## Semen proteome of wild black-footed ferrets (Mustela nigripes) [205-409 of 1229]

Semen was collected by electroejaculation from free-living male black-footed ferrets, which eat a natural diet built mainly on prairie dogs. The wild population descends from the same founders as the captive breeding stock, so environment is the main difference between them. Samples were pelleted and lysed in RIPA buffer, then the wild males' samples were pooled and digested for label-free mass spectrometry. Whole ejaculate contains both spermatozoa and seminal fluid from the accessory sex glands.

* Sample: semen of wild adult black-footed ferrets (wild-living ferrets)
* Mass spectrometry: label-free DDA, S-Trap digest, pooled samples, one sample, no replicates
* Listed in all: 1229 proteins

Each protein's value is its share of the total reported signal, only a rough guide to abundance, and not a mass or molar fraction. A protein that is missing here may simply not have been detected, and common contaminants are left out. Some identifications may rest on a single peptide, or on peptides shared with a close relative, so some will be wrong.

| Id | Description | Amount (ppm) |
| --- | --- | --- |
| XP_004744261.1 | carboxylesterase 5A isoform X1 | 690 |
| XP_004752841.1 | cytochrome c oxidase subunit 7A2, mitochondrial | 690 |
| XP_044930971.1 | zonadhesin isoform X4 | 680 |
| XP_004758997.1 | pyruvate dehydrogenase E1 component subunit alpha, somatic form, mitochondrial | 680 |
| XP_004752492.1 | tetraspanin-8 | 680 |
| XP_004763790.1 | isocitrate dehydrogenase | 670 |
| XP_044937723.1 | cylicin-2 | 670 |
| XP_004776341.1 | glycerol kinase 2 | 670 |
| XP_044918889.1 | fascin-3 isoform X2 | 660 |
| XP_004757240.2 | outer dense fiber protein 2 isoform X12 | 660 |
| XP_004750009.2 | ATP synthase subunit g, mitochondrial | 650 |
| XP_004753300.2 | aldehyde dehydrogenase, mitochondrial | 640 |
| XP_004760850.1 | probable threonine protease PRSS50 | 640 |
| XP_004774995.1 | ATP synthase subunit f, mitochondrial isoform X3 | 640 |
| XP_004779406.1 | lysozyme-like protein 1 | 630 |
| XP_004749265.1 | angiotensin-converting enzyme isoform X2 | 630 |
| XP_044943261.1 | polyserase-2-like | 630 |
| XP_004757303.1 | adenylate kinase isoenzyme 1 isoform X1 | 630 |
| XP_004778323.1 | NADH dehydrogenase [ubiquinone] 1 alpha subcomplex subunit 9, mitochondrial | 620 |
| XP_004770912.1 | T-complex protein 1 subunit alpha | 620 |
| XP_044932848.1 | protein FAM71E2 isoform X1 | 610 |
| XP_004742358.1 | succinate--CoA ligase | 610 |
| XP_044932708.1 | alpha-actinin-4 isoform X1 | 610 |
| XP_044919372.1 | neuroblast differentiation-associated protein AHNAK isoform X1 | 600 |
| XP_004762578.1 | uncharacterized protein C7orf31 homolog | 590 |
| XP_004741420.1 | succinate dehydrogenase [ubiquinone] iron-sulfur subunit, mitochondrial | 590 |
| XP_004738257.1 | choline dehydrogenase, mitochondrial | 590 |
| XP_004757232.2 | outer dense fiber protein 2 isoform X2 | 580 |
| XP_004749041.1 | NADPH:adrenodoxin oxidoreductase, mitochondrial isoform X2 | 580 |
| XP_004755272.1 | protein-glutamine gamma-glutamyltransferase K isoform X1 | 580 |
| XP_004738009.2 | succinyl-CoA:3-ketoacid coenzyme A transferase 1, mitochondrial isoform X1 | 580 |
| XP_044938938.1 | methylglutaconyl-CoA hydratase, mitochondrial isoform X1 | 580 |
| XP_044929997.1 | collagen alpha-1(I) chain | 580 |
| XP_004769828.1 | ATP synthase F(0) complex subunit B1, mitochondrial | 580 |
| XP_004780704.1 | CDGSH iron-sulfur domain-containing protein 1 isoform X2 | 570 |
| XP_044920667.1 | medium-chain specific acyl-CoA dehydrogenase, mitochondrial | 560 |
| XP_004746779.1 | casein kinase II subunit alpha isoform X1 | 560 |
| XP_004779351.1 | FUN14 domain-containing protein 2 | 560 |
| XP_004743799.1 | NADH dehydrogenase [ubiquinone] 1 alpha subcomplex subunit 10, mitochondrial | 560 |
| XP_004778596.1 | lamin | 560 |
| XP_004753318.1 | disintegrin and metalloproteinase domain-containing protein 1a-like | 560 |
| XP_004741728.1 | NADH dehydrogenase [ubiquinone] 1 beta subcomplex subunit 3 | 550 |
| XP_044929750.1 | ATP synthase subunit e, mitochondrial-like | 550 |
| XP_044945528.1 | peptidyl-prolyl cis-trans isomerase A | 550 |
| XP_004747173.1 | fibronectin type III domain-containing protein 8 | 540 |
| XP_004739050.1 | arginase-2, mitochondrial isoform X1 | 540 |
| XP_004746832.1 | kunitz-type protease inhibitor 4 | 540 |
| XP_004742652.1 | tricarboxylate transport protein, mitochondrial | 540 |
| XP_004775740.1 | proteasome activator complex subunit 4 isoform X1 | 530 |
| XP_044938993.1 | acyl-coenzyme A thioesterase THEM4 isoform X1 | 530 |
| XP_004759595.1 | NADH dehydrogenase [ubiquinone] flavoprotein 1, mitochondrial | 530 |
| XP_004757385.1 | endoplasmic reticulum chaperone BiP | 520 |
| XP_044924181.1 | membrane-associated progesterone receptor component 1 | 520 |
| XP_044922053.1 | leucine zipper protein 2 | 520 |
| XP_004775894.1 | sodium/potassium-transporting ATPase subunit alpha-4 | 520 |
| XP_044943814.1 | protein FAM205A | 520 |
| XP_004756693.2 | NADH dehydrogenase [ubiquinone] 1 beta subcomplex subunit 5, mitochondrial | 510 |
| XP_004750879.1 | tektin-4 isoform X1 | 510 |
| XP_004766686.1 | prohibitin-2 | 510 |
| XP_004768942.1 | 14-3-3 protein zeta/delta | 510 |
| XP_004775636.1 | NADH dehydrogenase [ubiquinone] 1 alpha subcomplex subunit 8 | 510 |
| XP_004771266.2 | NADH dehydrogenase [ubiquinone] 1 alpha subcomplex subunit 6 | 510 |
| XP_004771714.1 | ras-related protein Rab-11B | 510 |
| XP_004739851.1 | heat shock protein HSP 90-beta | 500 |
| XP_004754983.2 | amine oxidase [flavin-containing] A | 500 |
| XP_004744365.1 | CKLF-like MARVEL transmembrane domain-containing protein 2 | 500 |
| XP_004761789.1 | T-complex protein 1 subunit zeta | 500 |
| XP_044944295.1 | palmitoyl-protein thioesterase ABHD10, mitochondrial | 500 |
| XP_004775166.1 | clusterin | 490 |
| XP_004750211.1 | sperm surface protein Sp17 isoform X1 | 490 |
| XP_004754149.1 | cystatin-C | 490 |
| XP_004769221.1 | MICOS complex subunit MIC26 isoform X2 | 490 |
| XP_004773152.1 | myosin light polypeptide 6 isoform X1 | 490 |
| XP_004764333.1 | isocitrate dehydrogenase | 490 |
| XP_004764843.1 | prohibitin | 490 |
| XP_004741089.1 | ATPase inhibitor, mitochondrial | 480 |
| XP_004775402.1 | carnitine O-palmitoyltransferase 1, muscle isoform | 480 |
| XP_044923079.1 | isocitrate dehydrogenase | 480 |
| XP_012906786.1 | testis-specific serine/threonine-protein kinase 2 | 480 |
| XP_004752236.1 | 3-ketoacyl-CoA thiolase, mitochondrial isoform X3 | 470 |
| XP_044932521.1 | tubulin beta-3 chain | 460 |
| XP_012907999.2 | mucin-4 | 460 |
| XP_004757112.1 | sperm acrosome-associated protein 9 isoform X1 | 460 |
| XP_004741866.2 | coiled-coil domain-containing protein 136 isoform X5 | 460 |
| XP_004767048.1 | fibronectin isoform X1 | 450 |
| XP_004739262.1 | ergosterol biosynthetic protein 28 homolog isoform X2 | 450 |
| XP_004757501.1 | ATP synthase-coupling factor 6, mitochondrial | 440 |
| XP_044919775.1 | protein-arginine deiminase type-1 isoform X1 | 440 |
| XP_044924546.1 | ornithine aminotransferase, mitochondrial | 440 |
| XP_004739054.1 | retinol dehydrogenase 12 isoform X1 | 440 |
| XP_044936224.1 | parkin coregulated gene protein isoform X1 | 440 |
| XP_044936034.1 | ezrin | 440 |
| XP_004771950.2 | phosphoglycerate kinase 2 | 440 |
| XP_004747537.2 | protein FAM205C | 430 |
| XP_004756381.1 | NADH-cytochrome b5 reductase 1 | 430 |
| XP_004751329.1 | protein disulfide-isomerase A3 | 430 |
| XP_044941613.1 | protein disulfide-isomerase | 430 |
| XP_004763810.1 | ammonium transporter Rh type C | 420 |
| XP_004771933.1 | EF-hand domain-containing protein 1 isoform X1 | 420 |
| XP_004767612.1 | radial spoke head protein 6 homolog A isoform X1 | 420 |
| XP_004761276.1 | carboxymethylenebutenolidase homolog isoform X1 | 420 |
| XP_044942678.1 | T-complex protein 1 subunit gamma | 420 |
| XP_012917981.1 | zona pellucida-binding protein 2 isoform X1 | 420 |
| XP_044942818.1 | tropomyosin alpha-3 chain isoform X6 | 410 |
| XP_004739536.1 | phosphoglycerate mutase 2 | 410 |
| XP_004770516.3 | ferritin heavy chain | 410 |
| XP_004766519.1 | cytochrome b-c1 complex subunit 9 isoform X1 | 410 |
| XP_004780472.1 | methylmalonyl-CoA mutase, mitochondrial | 410 |
| XP_004761691.1 | NADPH--cytochrome P450 reductase | 400 |
| XP_044930199.1 | glycosyl-phosphatidylinositol-anchored molecule-like protein | 400 |
| XP_044944090.1 | lipase member I isoform X1 | 400 |
| XP_004738247.2 | transketolase | 390 |
| XP_004760515.1 | complement component 1 Q subcomponent-binding protein, mitochondrial | 390 |
| XP_044926901.1 | disintegrin and metalloproteinase domain-containing protein 32 isoform X1 | 390 |
| XP_004761279.2 | T-complex protein 1 subunit epsilon | 390 |
| XP_004775657.1 | ras-related protein Rab-14 | 390 |
| XP_004771582.1 | lon protease homolog, mitochondrial | 390 |
| XP_004781277.1 | 3-hydroxyacyl-CoA dehydrogenase type-2 | 390 |
| XP_044941812.1 | envoplakin isoform X1 | 390 |
| XP_044937874.1 | glutathione S-transferase Mu 1 | 390 |
| XP_004742771.1 | NADH dehydrogenase [ubiquinone] flavoprotein 2, mitochondrial isoform X1 | 390 |
| XP_004749536.1 | NADH dehydrogenase [ubiquinone] 1 beta subcomplex subunit 8, mitochondrial | 390 |
| XP_004747787.1 | protein NipSnap homolog 3A isoform X1 | 380 |
| XP_044943663.1 | serine/threonine-protein phosphatase PGAM5, mitochondrial isoform X2 | 380 |
| XP_004751840.1 | protein FAM24B isoform X1 | 380 |
| XP_004742257.1 | T-complex protein 1 subunit eta isoform X1 | 380 |
| XP_012914086.1 | NPC intracellular cholesterol transporter 2 | 380 |
| XP_004740787.1 | C-Myc-binding protein | 380 |
| XP_004759632.1 | carnitine O-palmitoyltransferase 1, liver isoform isoform X1 | 370 |
| XP_004777158.1 | phosphoglycerate kinase 1 | 370 |
| XP_044943757.1 | NADH dehydrogenase [ubiquinone] iron-sulfur protein 7, mitochondrial | 370 |
| XP_004748382.1 | calreticulin | 370 |
| XP_044934818.1 | uncharacterized protein LOC101675993 | 370 |
| XP_004740851.1 | tektin-2 | 370 |
| XP_004737529.1 | profilin-3 | 370 |
| XP_004744842.1 | NADH dehydrogenase [ubiquinone] 1 alpha subcomplex subunit 2 isoform X2 | 370 |
| XP_012915900.1 | uncharacterized protein LOC101670041 | 370 |
| XP_044930602.1 | mitochondrial proton/calcium exchanger protein isoform X1 | 360 |
| XP_004743585.1 | NADH dehydrogenase [ubiquinone] 1 beta subcomplex subunit 9 isoform X1 | 360 |
| XP_004750744.1 | enoyl-CoA delta isomerase 1, mitochondrial | 360 |
| XP_044941579.1 | fatty acid synthase | 360 |
| XP_044925456.1 | dynein axonemal heavy chain 14 | 360 |
| XP_004763329.2 | phosphatidylethanolamine-binding protein 4 | 360 |
| XP_004746581.1 | cysteine desulfurase, mitochondrial isoform X2 | 360 |
| XP_004755267.1 | dehydrogenase/reductase SDR family member 1 isoform X1 | 350 |
| XP_044945183.1 | ADP/ATP translocase 3 | 350 |
| XP_044922882.1 | alkyldihydroxyacetonephosphate synthase, peroxisomal | 350 |
| XP_004747321.1 | clathrin heavy chain 1 isoform X1 | 350 |
| XP_004739872.1 | radial spoke head protein 9 homolog isoform X3 | 350 |
| XP_004753296.1 | serine/threonine-protein phosphatase PP1-gamma catalytic subunit | 350 |
| XP_004771923.1 | glutathione S-transferase A4 isoform X2 | 350 |
| XP_004750334.1 | pancreatic secretory granule membrane major glycoprotein | 350 |
| XP_004751156.1 | isovaleryl-CoA dehydrogenase, mitochondrial | 350 |
| XP_004775648.1 | stomatin | 350 |
| XP_004771763.1 | syntaxin-binding protein 2 isoform X1 | 340 |
| XP_044930511.1 | fibrous sheath CABYR-binding protein | 340 |
| XP_004742403.1 | MICOS complex subunit MIC60 isoform X1 | 340 |
| XP_004739392.1 | NADH dehydrogenase [ubiquinone] 1 beta subcomplex subunit 1 | 340 |
| XP_004775348.2 | corticosteroid 11-beta-dehydrogenase isozyme 1 isoform X1 | 330 |
| XP_044937953.1 | ropporin-1-like protein | 330 |
| XP_004747818.1 | actin-like protein 7A | 330 |
| XP_004748843.1 | galectin-3-binding protein | 330 |
| XP_004741245.1 | tissue alpha-L-fucosidase | 330 |
| XP_004770070.2 | cofilin-1 isoform X1 | 330 |
| XP_004779495.2 | speriolin isoform X1 | 330 |
| XP_004765390.1 | aquaporin-7 isoform X1 | 330 |
| XP_044923170.1 |  | 320 |
| XP_044933823.1 | T-complex protein 1 subunit delta | 320 |
| XP_004752508.1 | T-complex protein 1 subunit beta | 320 |
| XP_004762577.1 | cytochrome c | 320 |
| XP_012915693.1 | synaptophysin-like protein 1 | 320 |
| XP_004752512.1 | carboxypeptidase M | 310 |
| XP_004766526.1 | protein NipSnap homolog 1 | 310 |
| XP_044930815.1 | protein NipSnap homolog 2 isoform X1 | 310 |
| XP_004772764.1 | heat shock protein beta-9 | 310 |
| XP_004742133.1 | ras-related protein Rab-1A | 310 |
| XP_044935590.1 | stabilizer of axonemal microtubules 1 | 310 |
| XP_044937326.1 | importin-5 | 310 |
| XP_004780805.1 | glucose-6-phosphate 1-dehydrogenase isoform X1 | 310 |
| XP_004758782.1 | peptidyl-prolyl cis-trans isomerase B | 310 |
| XP_044943358.1 | patched domain-containing protein 3 | 310 |
| XP_004761170.1 | cytochrome P450 4F3 isoform X1 | 300 |
| XP_004781439.3 | ethanolaminephosphotransferase 1 isoform X1 | 300 |
| XP_004757526.1 | T-complex protein 1 subunit theta isoform X2 | 300 |
| XP_012901421.2 | synaptic vesicle membrane protein VAT-1 homolog | 300 |
| XP_004781339.1 | ubiquitin-like protein ISG15 | 300 |
| XP_004773725.1 | four and a half LIM domains protein 1 isoform X3 | 300 |
| XP_012919299.1 | binder of sperm protein homolog 1 | 300 |
| XP_004767770.1 | testis-expressed protein 101 isoform X2 | 300 |
| XP_004744325.1 | testis, prostate and placenta-expressed protein | 300 |
| XP_044943067.1 | receptor expression-enhancing protein 5 | 300 |
| XP_044931911.1 | glucose-6-phosphate isomerase | 300 |
| XP_012914294.1 | superoxide dismutase | 300 |
| XP_012915421.1 | cathepsin F isoform X1 | 300 |
| XP_004750349.1 | glycerophosphodiester phosphodiesterase 1 isoform X1 | 290 |
| XP_044944395.1 | sodium/potassium-transporting ATPase subunit beta-3 | 290 |
| XP_044936461.1 | spermatogenesis-associated protein 19, mitochondrial | 290 |
| XP_044939062.1 | extracellular matrix protein 1 | 290 |
| XP_012914710.1 | disintegrin and metalloproteinase domain-containing protein 2 isoform X1 | 290 |
| XP_004778959.1 | ADP-ribosylation factor 3 | 290 |
| XP_004777595.1 | plastin-3 isoform X2 | 290 |
| XP_004738301.1 | filamin-B isoform X1 | 290 |
| XP_004767514.3 | epididymal sperm-binding protein 1 | 280 |
| XP_004760765.1 | transmembrane protein 89 | 280 |
| XP_004739292.1 | transmembrane emp24 domain-containing protein 10 | 280 |